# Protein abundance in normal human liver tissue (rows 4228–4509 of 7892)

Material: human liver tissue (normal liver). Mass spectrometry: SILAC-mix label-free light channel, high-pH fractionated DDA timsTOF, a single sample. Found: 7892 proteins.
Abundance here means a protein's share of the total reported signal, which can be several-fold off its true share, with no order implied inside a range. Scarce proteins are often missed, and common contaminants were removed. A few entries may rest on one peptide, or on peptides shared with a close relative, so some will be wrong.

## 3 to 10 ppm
AAMP; AATF; ABCA1; AFG2A; AKAP8L; ALDH1L2; ALG9; ANKS1A; ANO1; ANXA8; AP4S1; ARHGAP27; ARHGEF18; ARHGEF40; ART4; ASB9; BAG3; BECN1; BET1; BICD2; BIN3; BRD2.
C1QB; C5orf24; CA14; CAAP1; CAB39L; CAMKK2; CAVIN3; CCDC127; CCDC90B; CD2BP2; CD74; CD84; CDC23; CDNF; CERS6; CGGBP1; CHCHD4; CHD8; CHKB; CHM; CNOT11; CNPY4.
CPN1; CRP; CRYBG1; CSTF1; DDX19B; DENND2D; DEPDC5; DEPTOR; DGAT1; DGKZ; DIP2C; DIPK2A; DMAC1; DMAP1; DNAJC1; DOK2; DTNB; DYRK1A; EBNA1BP2; EMC3; EMG1; ENAH.
EPM2A; ERBB3; EVL; FADD; FES; FITM2; FOCAD; GATB; GFER; GIPC1; GLMN; GOLGA1; GRB14; GYPC; HDAC11; HECTD3; HLTF; HMGN5; HSPA13; IER3IP1; IGLC7; IGLV8-61.
IKBKG; INMT; INTS4; INTS7; IRAK2; IRS1; ITGAX; KALRN; KATNA1; L1CAM; LIMD1; LPCAT2; LRCH3; LRG1; LTBP4; LYAR; M6PR; MAGED2; MAK16; MAP1LC3B2; MAP2K6; MAPK9.
MAPKAPK3; MBD2; MCC; MCMBP; MDP1; METTL14; MGAT2; MIF; MORF4L1; MPHOSPH8; MRPL16; MRPS15; MRPS17; MRPS18A; MRPS28; MSI2; MTHFD1L; MX1; MYO5A; MYORG; N4BP1; NAGLU.
NAIP; NBEAL2; NCK2; NCOA2; NDUFAF5; NDUFB1; NF2; NGEF; NPTN; NRBF2; NSA2; NT5C; NUDT16; NUDT7; OPA3; PALS1; PANK1; PCBP3; PCF11; PCMTD1; PDE3B; PDK1.
PEX5; PGPEP1; PHAF1; PHF14; PIK3CB; PLA2G7; PLIN5; PLVAP; PLXNC1; PNPLA8; POLR2D; POU2F1; PPP1R10; PPP1R18; PPP1R1A; PPP1R9B; PPP4R1; PROZ; PRPF39; PSPH; PTBP2; PTPRD.
PTPRS; PXDN; RAC3; RASSF2; RB1CC1; RBM22; RBM7; RCN3; RIF1; RIOK3; RNF114; RNF7; RREB1; RRM1; RRP15; RUFY3; SCFD2; SCO2; SDF4; SEC14L4; SEC16B; SEH1L.
SELENOS; SERPINB10; SIK2; SIK3; SIPA1; SLC12A7; SLC13A5; SLC25A21; SLC25A42; SLC26A1; SLC38A2; SLC39A11; SLC43A1; SLC66A2; SLCO1B3; SNRPC; SPAG7; SPCS1; SPG11; SRA1; SRFBP1; SRPK2.
STAG1; STAP2; STAT2; STAU2; SUPT4H1; SYVN1; TAF4; TANGO2; TAPBP; TAPT1; TBC1D4; TBL3; TFE3; TFPI; TGFB1I1; THEMIS2; THOC6; TIMM8B; TIMP2; TMED2; TMX3; TRAPPC4.
TRIM3; TRIP10; TRIP6; TSPAN14; TTC39C; TXNDC9; TXNRD3; UBP1; UBXN1; UGT2A3; UNK; UPP1; USP40; UTP15; UTP18; UTP20; VCAM1; VPS37A; VPS39; VTI1B; WDR3; WDR46.
WFS1; WIPI2; WRNIP1; XPO4; XRCC1; YIPF4; YIPF5; YKT6; YTHDF2; ZFPL1; ZFYVE21; ZHX2; ZMIZ1; ZNF148; ZNF24; ZNF346; ZNF598; ZNRD2.